**COMM domain-containing protein 5 (COMMD5) in Equus caballus**

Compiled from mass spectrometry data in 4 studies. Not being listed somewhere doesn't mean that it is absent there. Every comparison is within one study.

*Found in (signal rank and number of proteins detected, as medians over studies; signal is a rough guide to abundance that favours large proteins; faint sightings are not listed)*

- superficial digital flexor tendon: rank 2000 of 4600 (1 study)
- myofibroblasts: rank 1700 of 3200 (1 study)
- common digital extensor tendon: rank 1900 of 3800 (1 study)
- deep digital flexor tendon: rank 2000 of 3900 (1 study)
- articular cartilage: rank 1900 of 3000 (1 study)
- right ventricle: rank 2500 of 4600 (1 study)
- right atrium: rank 2600 of 4800 (1 study)
- left ventricle: rank 2600 of 4500 (1 study)
- left atrium: rank 2700 of 4500 (1 study)